Caenorhabditis elegans cbs-1 – Cystathionine beta-synthase cbs-1

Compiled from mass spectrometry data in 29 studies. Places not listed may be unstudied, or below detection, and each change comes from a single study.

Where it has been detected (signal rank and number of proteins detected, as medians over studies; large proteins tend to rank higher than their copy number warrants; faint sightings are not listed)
whole body (Caenorhabditis elegans with Salmonella enterica) [#40 of 320 (1 study)]
larva [#290 of 3300 (1 study)]
dauer larva [#330 of 3100 (1 study)]
young adult [#750 of 4900 (3 studies, 570 to 1100)]
whole body [#920 of 4700 (9 studies, middle half 520 to 1200)]
L4 larva [#1000 of 3800 (2 studies, 420 to 1600)]
whole animal [#1200 of 4700 (4 studies, 150 to 1700)]
embryo [#950 of 1900 (1 study)]
whole organism [#1400 of 4100 (6 studies, 960 to 2400)]
gonad [#1500 of 2700 (1 study)]
gravid adult [#1800 of 3400 (1 study)]

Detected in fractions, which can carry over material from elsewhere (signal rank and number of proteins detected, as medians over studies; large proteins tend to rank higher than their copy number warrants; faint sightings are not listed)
whole animal, insoluble fraction [#970 of 3900 (1 study)]
whole-animal lysate, soluble fraction [#1200 of 4000 (1 study)]

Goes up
added Sip1 vs no added chaperone [insoluble fraction of lysate from non-synchronized hsp-17 deletion Caenorhabditis elegans heated at 37 °C]: 2.8-fold (n=4)

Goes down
day 6 vs day 0, wild type [insoluble protein aggregates from Caenorhabditis elegans]: 2.4-fold (n=3)
added Hsp16.2 vs no added chaperone [insoluble fraction of lysate from non-synchronized hsp-17 deletion Caenorhabditis elegans heated at 37 °C]: quantified only in lysate alone (n=4)
day 5 vs day 1 of adulthood, wild type [whole adult C. elegans worms]: 1.7-fold (n=4)
day 15 vs day 1 of adulthood, wild type [whole adult C. elegans worms]: 1.9-fold (n=4)
adult day 12 vs adult day 2, both control RNAi [whole adult Caenorhabditis elegans worms fed E. coli HT115]: 2.4-fold (n=5)

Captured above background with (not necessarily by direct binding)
Hsp16.2 pull-down vs pre-immune serum control, at 37 °C [antiserum co-immunoprecipitations from lysate of mixed-stage Caenorhabditis elegans worms]: 3.8-fold (n=3)